## NCU04009 – Exosome complex exonuclease Rrp4 in Neurospora crassa [Q1K617]

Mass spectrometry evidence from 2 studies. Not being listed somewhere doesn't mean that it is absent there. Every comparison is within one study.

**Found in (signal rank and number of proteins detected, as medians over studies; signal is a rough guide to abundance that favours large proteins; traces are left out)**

cultured cells — no. 1400 of 2800 (1 study)
conidia — no. 1600 of 3600 (1 study)
mycelium — no. 1700 of 3600 (1 study)